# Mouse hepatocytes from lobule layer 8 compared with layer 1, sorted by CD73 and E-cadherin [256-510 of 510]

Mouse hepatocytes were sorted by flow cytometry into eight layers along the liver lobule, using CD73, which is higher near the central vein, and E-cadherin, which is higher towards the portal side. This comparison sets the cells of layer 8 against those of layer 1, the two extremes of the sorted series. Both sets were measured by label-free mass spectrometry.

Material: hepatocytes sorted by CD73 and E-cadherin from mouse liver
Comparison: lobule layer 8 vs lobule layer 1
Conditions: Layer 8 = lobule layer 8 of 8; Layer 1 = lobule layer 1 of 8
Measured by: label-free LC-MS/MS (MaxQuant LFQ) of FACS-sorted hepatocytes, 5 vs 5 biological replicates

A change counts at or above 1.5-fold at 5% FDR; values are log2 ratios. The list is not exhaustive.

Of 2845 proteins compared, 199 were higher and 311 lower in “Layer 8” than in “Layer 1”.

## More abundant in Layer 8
Gsto1 (Glutathione S-transferase omega-1): +0.8, q=0.004; Prpf31 (U4/U6 small nuclear ribonucleoprotein Prp31): +0.8, q=0.04; Atp1b1 (Sodium/potassium-transporting ATPase subunit beta-1): +0.8, q=0.0008; Sdhc (Succinate dehydrogenase cytochrome b560 subunit, mitochondrial): +0.8, q=0.001; Man2b1 (Lysosomal alpha-mannosidase): +0.8, q=0.002; Pcca (Propionyl-CoA carboxylase alpha chain, mitochondrial): +0.8, q=0.001; Cbr1 (Carbonyl reductase [NADPH] 1): +0.8, q=0.003; Coro1c (Coronin-1C): +0.8, q=0.02; Fabp5 (Fatty acid-binding protein 5): +0.8, q=0.007; Rrbp1 (Ribosome-binding protein 1): +0.8, q=0.001; Myh9 (Myosin-9): +0.8, q=0.0003; Afg1l (AFG1-like ATPase): +0.8, q=0.03; G6pc1 (Glucose-6-phosphatase catalytic subunit 1): +0.8, q=0.006; Gcat (2-amino-3-ketobutyrate coenzyme A ligase, mitochondrial): +0.8, q=0.0004; Spryd4 (SPRY domain-containing protein 4): +0.8, q=0.009; Ces3b (Carboxylesterase 3B): +0.8, q=0.007; Atp5mg (ATP synthase F(0) complex subunit g, mitochondrial): +0.8, q=0.007; Fuom (Fucose mutarotase): +0.8, q=0.03; Tram1 (Translocating chain-associated membrane protein 1): +0.8, q=0.008; F11r (Junctional adhesion molecule A): +0.8, q=0.01; Nags (N-acetylglutamate synthase, mitochondrial): +0.8, q=0.03; Pdia5 (Protein disulfide-isomerase A5): +0.8, q=0.0009; Prxl2b (Prostamide/prostaglandin F synthase): +0.8, q=0.03; Mthfsl (5-formyltetrahydrofolate cyclo-ligase): +0.8, q=0.02; Tmlhe (Trimethyllysine dioxygenase, mitochondrial): +0.8, q=0.01; Dsg2 (Desmoglein-2): +0.7, q=0.02; Sgpl1 (Sphingosine-1-phosphate lyase 1): +0.7, q=0.003; Pccb (Propionyl-CoA carboxylase beta chain, mitochondrial): +0.7, q=0.0005; Myl6 (Myosin light polypeptide 6): +0.7, q=0.001.
Snrpe (Small nuclear ribonucleoprotein E): +0.7, q=0.04; Dera (Deoxyribose-phosphate aldolase): +0.7, q=0.01; Suclg2 (Succinate--CoA ligase [GDP-forming] subunit beta, mitochondrial): +0.7, q=0.002; Ugp2 (UTP--glucose-1-phosphate uridylyltransferase): +0.7, q=0.004; Sucla2 (Succinate--CoA ligase [ADP-forming] subunit beta, mitochondrial): +0.7, q=0.0005; Pygl (Glycogen phosphorylase, liver form): +0.7, q=0.002; Gss (Glutathione synthetase): +0.7, q=0.009; Aldoa (Fructose-bisphosphate aldolase A): +0.7, q=0.05; Myl12a (Myosin, light chain 12A, regulatory, non-sarcomeric): +0.7, q=0.002; Akr1c19 (Aldo-keto reductase family 1, member C19): +0.7, q=0.02; Ndufaf3 (NADH dehydrogenase [ubiquinone] 1 alpha subcomplex assembly factor 3): +0.7, q=0.03; Coq7 (NADPH-dependent 3-demethoxyubiquinone 3-hydroxylase, mitochondrial): +0.7, q=0.004; Ido2 (Indoleamine 2,3-dioxygenase 2): +0.7, q=0.03; Ggact (Gamma-glutamylaminecyclotransferase): +0.7, q=0.04; Paics (Bifunctional phosphoribosylaminoimidazole carboxylase/phosphoribosylaminoimidazole succinocarboxamide synthetase): +0.7, q=0.009; Atp5mk (ATP synthase F(0) complex subunit k, mitochondrial): +0.7, q=0.003; Asgr2 (Asialoglycoprotein receptor 2): +0.7, q=0.003; Clybl (Citramalyl-CoA lyase, mitochondrial): +0.7, q=0.003; Mtnd5 (NADH-ubiquinone oxidoreductase chain 5): +0.7, q=0.01; Anxa6 (Annexin A6): +0.7, q=0.01; Ppif (Peptidyl-prolyl cis-trans isomerase F, mitochondrial): +0.7, q=0.006; Dcps (m7GpppX diphosphatase): +0.7, q=0.01; Copg1 (Coatomer subunit gamma-1): +0.7, q=0.01; Lasp1 (LIM and SH3 domain protein 1): +0.7, q=0.02; Sult1a1 (Sulfotransferase): +0.7, q=0.006; Sdhd (Succinate dehydrogenase [ubiquinone] cytochrome b small subunit, mitochondrial): +0.6, q=0.02; Ddc (Aromatic-L-amino-acid decarboxylase): +0.6, q=0.03; Nat8f1 (N-acetyltransferase 8 (GCN5-related) family member 1): +0.6, q=0.005; Carhsp1 (Calcium-regulated heat stable protein 1): +0.6, q=0.05.
Ogdh (2-oxoglutarate dehydrogenase complex component E1): +0.6, q=0.0009; Ahsg (Alpha-2-HS-glycoprotein): +0.6, q=0.04; Fh (Fumarate hydratase, mitochondrial): +0.6, q=0.0005; Prodh2 (Hydroxyproline dehydrogenase): +0.6, q=0.001; Actn1 (Alpha-actinin-1): +0.6, q=0.007; Slc25a25 (Mitochondrial adenyl nucleotide antiporter SLC25A25): +0.6, q=0.05; Hao1 (2-Hydroxyacid oxidase 1): +0.6, q=0.02; Gltpd2 (Glycolipid transfer protein domain-containing protein 2): +0.6, q=0.05; Coq9 (Ubiquinone biosynthesis protein COQ9, mitochondrial): +0.6, q=0.004; Fgb (Fibrinogen beta chain): +0.6, q=0.01; Gm4952 (Glycine N-acyltransferase-like protein): +0.6, q=0.004; Fahd1 (Oxaloacetate tautomerase FAHD1, mitochondrial): +0.6, q=0.004; Acat2 (Acetyl-CoA acetyltransferase, cytosolic): +0.6, q=0.01; Hdlbp (Vigilin): +0.6, q=0.003; Acot13 (Acyl-coenzyme A thioesterase 13): +0.6, q=0.008; Scrn2 (Secernin-2): +0.6, q=0.05; Khsrp (Far upstream element-binding protein 2): +0.6, q=0.01; Pgk1 (Phosphoglycerate kinase 1): +0.6, q=0.02; Txnrd2 (Thioredoxin reductase 2, mitochondrial): +0.6, q=0.006; Acss2 (Acetyl-coenzyme A synthetase, cytoplasmic): +0.6, q=0.02; Acy3 (N-acyl-aromatic-L-amino acid amidohydrolase (carboxylate-forming)): +0.6, q=0.02; Nnt (NAD(P) transhydrogenase, mitochondrial): +0.6, q=0.004; Atp5pd (ATP synthase peripheral stalk subunit d, mitochondrial): +0.6, q=0.001; Pbld2 (Phenazine biosynthesis-like domain-containing protein 2): +0.6, q=0.02.

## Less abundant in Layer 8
Gnai2/Gnai1 (Guanine nucleotide-binding protein G(i) subunit alpha-2): -1.3, q=0.02; Ugt2b1 (UDP-glucuronosyltransferase): -1.3, q=4e-05; Slco1a4 (Solute carrier organic anion transporter family member 1A4): -1.3, q=0.01; Ugt1a1 (UDP-glucuronosyltransferase 1A1): -1.2, q=0.0007; Cyp4f14 (Leukotriene-B4 omega-hydroxylase 3): -1.2, q=0.0002; Ugt2b34 (UDP-glucuronosyltransferase): -1.2, q=0.0002; Pgap1 (GPI inositol-deacylase): -1.2, q=0.05; Cyb5b (Cytochrome b5 type B): -1.2, q=0.0002; Stbd1 (Starch-binding domain-containing protein 1): -1.2, q=0.0003; Akr1c6 (Estradiol 17 beta-dehydrogenase 5): -1.2, q=0.001; Fdx1 (Adrenodoxin, mitochondrial): -1.2, q=0.0002; Cdh2 (Cadherin-2): -1.2, q=0.01; Dnajb12 (DnaJ homolog subfamily B member 12): -1.2, q=0.01; Acaa1a (3-ketoacyl-CoA thiolase A, peroxisomal): -1.2, q=0.004; Abcc3 (ATP-binding cassette sub-family C member 3): -1.2, q=0.01; Abhd15 (Protein ABHD15): -1.2, q=0.02; Hsd3b5 (NADPH-dependent 3-keto-steroid reductase Hsd3b5): -1.2, q=0.0002; Lipa (Lysosomal acid lipase/cholesteryl ester hydrolase): -1.2, q=0.0003; Pex6 (Peroxisomal ATPase PEX6): -1.2, q=0.004.
Ugt3a2 (UDP-glucuronosyltransferase 3A2): -1.1, q=0.0002; Npc1 (NPC intracellular cholesterol transporter 1): -1.1, q=0.007; Maoa (Amine oxidase [flavin-containing] A): -1.1, q=0.03; Trim23 (E3 ubiquitin-protein ligase TRIM23): -1.1, q=0.001; Ugt3a1 (UDP-glucuronosyltransferase 3A1): -1.1, q=0.005; Atp11c (Phospholipid-transporting ATPase 11C): -1.1, q=0.0002; Tlcd4 (TLC domain-containing protein 4): -1.1, q=0.02; Abhd12 (Lysophosphatidylserine lipase ABHD12): -1.1, q=0.006; Naga (Alpha-N-acetylgalactosaminidase): -1.1, q=0.0002; Nat8f5 (Probable N-acetyltransferase family 8 member 5): -1.1, q=0.01; Tspo (Translocator protein): -1.1, q=0.04; Alad (Delta-aminolevulinic acid dehydratase): -1.1, q=0.0003; Ephx1 (Epoxide hydrolase 1): -1.1, q=0.0003; Rnpep (Aminopeptidase B): -1.1, q=0.03; Slc16a7 (Monocarboxylate transporter 2): -1.1, q=0.02; Pafah2 (Platelet-activating factor acetylhydrolase 2, cytoplasmic): -1.1, q=0.003; Osbpl8 (Oxysterol-binding protein-related protein 8): -1.1, q=0.03; Ca3 (Carbonic anhydrase 3): -1.1, q=0.001; 4931406C07Rik (Ester hydrolase C11orf54 homolog): -1.1, q=0.005.
Ehhadh (Peroxisomal bifunctional enzyme): -1.1, q=0.0002; Acox3 (Peroxisomal acyl-coenzyme A oxidase 3): -1.0, q=0.004; Paqr9 (Membrane progesterone receptor epsilon): -1.0, q=0.0009; Abhd3 (Phospholipase ABHD3): -1.0, q=0.008; Tysnd1 (Peroxisomal leader peptide-processing protease): -1.0, q=0.005; Gstm1 (Glutathione S-transferase Mu 1): -1.0, q=0.005; Mgst1 (Microsomal glutathione S-transferase 1): -1.0, q=0.005; Decr2 (Peroxisomal 2,4-dienoyl-CoA reductase [(3E)-enoyl-CoA-producing]): -1.0, q=0.0002; Slc4a4 (Electrogenic sodium bicarbonate cotransporter 1): -1.0, q=0.009; Cyp2c70 (Cytochrome P450 2C70): -1.0, q=0.0002; Sirt2 (NAD-dependent protein deacetylase sirtuin-2): -1.0, q=0.05; Gpat4 (Glycerol-3-phosphate acyltransferase 4): -1.0, q=0.03; Hsd17b4 (Peroxisomal multifunctional enzyme type 2): -1.0, q=0.0006; Pex3 (Peroxisomal biogenesis factor 3): -1.0, q=0.02; Acox1 (Peroxisomal acyl-coenzyme A oxidase 1): -1.0, q=0.0005; Ilvbl (2-hydroxyacyl-CoA lyase 2): -1.0, q=0.01; Tmem205 (Transmembrane protein 205): -1.0, q=0.0005; Slco1a1 (Solute carrier organic anion transporter family member 1A1): -1.0, q=0.0003; Cs (Citrate synthase, mitochondrial): -0.9, q=0.0001.
Abcb4 (Phosphatidylcholine translocator ABCB4): -0.9, q=0.001; Ugt1a6 (UDP-glucuronosyltransferase 1A6): -0.9, q=0.0006; Utrn (Utrophin): -0.9, q=0.002; Phyh (Phytanoyl-CoA dioxygenase, peroxisomal): -0.9, q=0.0004; Idh3a (Isocitrate dehydrogenase [NAD] subunit alpha, mitochondrial): -0.9, q=0.001; Hccs (Holocytochrome c-type synthase): -0.9, q=0.03; Gsta3 (Glutathione S-transferase A3): -0.9, q=0.003; Ndufaf1 (Complex I intermediate-associated protein 30, mitochondrial): -0.9, q=0.005; Apoc1 (Apolipoprotein C-I): -0.9, q=0.02; Atp6v0a1 (V-type proton ATPase 116 kDa subunit a 1): -0.9, q=0.02; Efhd2 (EF-hand domain-containing protein D2): -0.9, q=0.02; Pi4ka (Phosphatidylinositol 4-kinase alpha): -0.9, q=0.03; Bet1 (BET1 homolog): -0.9, q=0.007; Hsd17b10 (3-hydroxyacyl-CoA dehydrogenase type-2): -0.9, q=0.001; Pex1 (Peroxisomal ATPase PEX1): -0.9, q=0.02; Cd82 (CD82 antigen): -0.9, q=0.005; Htatip2 (Protein HTATIP2): -0.9, q=0.003; Slc29a1 (Equilibrative nucleoside transporter 1): -0.9, q=0.003; Pex11g (Peroxisomal membrane protein 11C): -0.9, q=0.03.
Myo1c (Unconventional myosin-Ic): -0.9, q=0.02; Prcp (Lysosomal Pro-X carboxypeptidase): -0.9, q=0.006; Hprt1 (Hypoxanthine-guanine phosphoribosyltransferase): -0.9, q=0.008; Arsb (Arylsulfatase B): -0.9, q=0.001; Pm20d1 (N-fatty-acyl-amino acid synthase/hydrolase PM20D1): -0.9, q=0.001; Emc8 (ER membrane protein complex subunit 8): -0.9, q=0.01; Bcl2l13 (Bcl-2-like protein 13): -0.9, q=0.01; Chp1 (Calcineurin B homologous protein 1): -0.8, q=0.009; Ugt1a6b (UDP-glucuronosyltransferase): -0.8, q=0.002; Pon3 (Serum paraoxonase/lactonase 3): -0.8, q=0.001; Hacd3 (Very-long-chain (3R)-3-hydroxyacyl-CoA dehydratase 3): -0.8, q=0.002; Psmb5 (Proteasome subunit beta type-5): -0.8, q=0.007; Pex16 (Peroxisomal membrane protein PEX16): -0.8, q=0.006; Abcc2 (ATP-binding cassette sub-family C member 2): -0.8, q=0.0009; Ormdl2 (ORM1-like protein 2): -0.8, q=0.01; Cyp4f15 (Cyp4f15 protein): -0.8, q=0.004; Adpgk (ADP-dependent glucokinase): -0.8, q=0.01; Asah1 (Acid ceramidase): -0.8, q=0.003; Psap (Prosaposin): -0.8, q=0.0003.
Tmem120a (Transmembrane protein 120A): -0.8, q=0.007; Mbl1 (Mannose-binding protein A): -0.8, q=0.009; Cyp2d10 (Cytochrome P450 2D10): -0.8, q=0.001; Pdzk1 (Na(+)/H(+) exchange regulatory cofactor NHE-RF3): -0.8, q=0.0004; Idh3g (Isocitrate dehydrogenase [NAD] subunit gamma 1, mitochondrial): -0.8, q=0.001; Pdxk (Pyridoxal kinase): -0.8, q=0.02; Ces1 (Liver carboxylesterase 1): -0.8, q=0.0007; Idh3b (Isocitrate dehydrogenase [NAD] subunit, mitochondrial): -0.8, q=0.0007; Mug1 (Murinoglobulin-1): -0.8, q=0.0005; Lpcat3 (Lysophospholipid acyltransferase 5): -0.8, q=0.01; Nudt12 (NAD-capped RNA hydrolase NUDT12): -0.8, q=0.05; Hsd17b12 (Very-long-chain 3-oxoacyl-CoA reductase): -0.8, q=0.001; Pdha1 (Pyruvate dehydrogenase E1 component subunit alpha, somatic form, mitochondrial): -0.8, q=0.0004; Vapa (Vesicle-associated membrane protein-associated protein A): -0.8, q=0.006; Emc3 (ER membrane protein complex subunit 3): -0.8, q=0.04; Slc25a42 (Mitochondrial coenzyme A transporter SLC25A42): -0.8, q=0.002; Ecsit (Evolutionarily conserved signaling intermediate in Toll pathway, mitochondrial): -0.8, q=0.01; Cask (Peripheral plasma membrane protein CASK): -0.8, q=0.01; Acp5 (Tartrate-resistant acid phosphatase type 5): -0.8, q=0.001.
Enpp1 (Ectonucleotide pyrophosphatase/phosphodiesterase family member 1): -0.8, q=0.008; Sord (Sorbitol dehydrogenase): -0.8, q=0.006; Arf6 (ADP-ribosylation factor 6): -0.8, q=0.008; Ptrh2 (Peptidyl-tRNA hydrolase 2, mitochondrial): -0.8, q=0.007; Fmo5 (Flavin-containing monooxygenase 5): -0.8, q=0.001; Dlat (Dihydrolipoyllysine-residue acetyltransferase component of pyruvate dehydrogenase complex, mitochondrial): -0.8, q=0.005; Bdh1 (D-beta-hydroxybutyrate dehydrogenase, mitochondrial): -0.8, q=0.0003; Vapb (Vesicle-associated membrane protein-associated protein B): -0.7, q=0.002; Dnaja1 (DnaJ homolog subfamily A member 1): -0.7, q=0.004; Pdhb (Pyruvate dehydrogenase E1 component subunit beta, mitochondrial): -0.7, q=0.0006; Igtp (Immunity-related GTPase family M protein 3): -0.7, q=0.005; Abcd3 (ATP-binding cassette sub-family D member 3): -0.7, q=0.001; Cmbl (Carboxymethylenebutenolidase homolog): -0.7, q=0.02; Gosr2 (Golgi SNAP receptor complex member 2): -0.7, q=0.02; Clpb (Mitochondrial disaggregase): -0.7, q=0.007; Ufsp2 (Ufm1-specific protease 2): -0.7, q=0.01; Tmem33 (Transmembrane protein 33): -0.7, q=0.003; Akr1a1 (Aldo-keto reductase family 1 member A1): -0.7, q=0.007; Emc2 (ER membrane protein complex subunit 2): -0.7, q=0.006.
Acsl1 (Long-chain-fatty-acid--CoA ligase 1): -0.7, q=0.003; Faah (Fatty-acid amide hydrolase 1): -0.7, q=0.002; Me1 (NADP-dependent malic enzyme): -0.7, q=0.007; Sntb1 (Beta-1-syntrophin): -0.7, q=0.001; Rdx (Radixin): -0.7, q=0.001; Cept1 (Choline/ethanolaminephosphotransferase 1): -0.7, q=0.03; Iqgap2 (Ras GTPase-activating-like protein IQGAP2): -0.7, q=0.001; Mpc1 (Mitochondrial pyruvate carrier 1): -0.7, q=0.002; Mfn2 (Mitofusin-2): -0.7, q=0.02; Mpdu1 (Mannose-P-dolichol utilization defect 1 protein): -0.7, q=0.03; Hpd (4-hydroxyphenylpyruvate dioxygenase): -0.7, q=0.01; Ech1 (Delta(3,5)-Delta(2,4)-dienoyl-CoA isomerase, mitochondrial): -0.7, q=0.001; Flot1 (Flotillin-1): -0.7, q=0.01; Cobll1 (Cobl-like 1): -0.7, q=0.01; Pacsin3 (Protein kinase C and casein kinase II substrate protein 3): -0.7, q=0.004; Hrg (Histidine-rich glycoprotein): -0.7, q=0.02; Cnpy2 (Protein canopy homolog 2): -0.7, q=0.002; Lclat1 (Lysocardiolipin acyltransferase 1): -0.7, q=0.02; Cd81 (CD81 antigen): -0.7, q=0.04.
Pctp (Phosphatidylcholine transfer protein): -0.7, q=0.02; Atl3 (Atlastin-3): -0.7, q=0.001; Pgrmc1 (Membrane-associated progesterone receptor component 1): -0.7, q=0.002; C2cd2 (C2 domain-containing protein 2): -0.7, q=0.007; Slc35a3 (Solute carrier family 35 (UDP-N-acetylglucosamine (UDP-GlcNAc) transporter), member 3): -0.7, q=0.006; Apoe (Apolipoprotein E): -0.7, q=0.001; Inhca (Inhibitor of carbonic anhydrase): -0.6, q=0.03; Ces3a (Carboxylesterase 3A): -0.6, q=0.001; Cmas (N-acylneuraminate cytidylyltransferase): -0.6, q=0.01; Slc67a1 (Solute carrier family 22 member 18): -0.6, q=0.03; Lamp2 (Lysosome-associated membrane glycoprotein 2): -0.6, q=0.01; Hmgcl (Hydroxymethylglutaryl-CoA lyase, mitochondrial): -0.6, q=0.003; Cyp2d9 (Cytochrome P450 2D9): -0.6, q=0.006; Gnai3 (Guanine nucleotide-binding protein G(i) subunit alpha-3): -0.6, q=0.005; Gpd1 (Glycerol-3-phosphate dehydrogenase [NAD(+)], cytoplasmic): -0.6, q=0.008; Erap1 (Endoplasmic reticulum aminopeptidase 1): -0.6, q=0.005; Xdh (Xanthine dehydrogenase/oxidase): -0.6, q=0.01; Tmt1b (Thiol S-methyltransferase TMT1B): -0.6, q=0.0007; Nln (Neurolysin, mitochondrial): -0.6, q=0.02.
Suox (Sulfite oxidase, mitochondrial): -0.6, q=0.003; Gstt1 (Glutathione S-transferase theta-1): -0.6, q=0.008.